## Complement C7 (C7), Rattus norvegicus [A0A0G2K7X7]

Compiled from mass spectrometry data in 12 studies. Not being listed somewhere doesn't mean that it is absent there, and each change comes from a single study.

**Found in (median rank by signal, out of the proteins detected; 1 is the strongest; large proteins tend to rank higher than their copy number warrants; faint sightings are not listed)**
- cerebrospinal fluid | no. 140 of 730 (2 studies, 49 to 230)
- blood serum | no. 71 of 110 (1 study)
- right atrium | no. 620 of 5700 (1 study)
- left atrium | no. 650 of 5600 (1 study)
- bronchoalveolar lavage fluid | no. 370 of 1100 (1 study)
- right ventricle | no. 1100 of 5300 (1 study)
- biotube graft | no. 670 of 1600 (1 study)
- left ventricle | no. 1500 of 5400 (1 study)
- heart | no. 1500 of 5500 (2 studies, 1100 to 1900)
- neurointermediate lobe of pituitary | no. 1800 of 7800 (1 study)
- urine | no. 1100 of 1900 (1 study)
- thymus | no. 2100 of 3800 (1 study)
- heart primordium | no. 4300 of 7200 (1 study)
- primitive heart tube | no. 4900 of 7100 (1 study)

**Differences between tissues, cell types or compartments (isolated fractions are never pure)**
- left atrium vs left ventricle [heart tissue of rats]: 2.7× higher (n=3)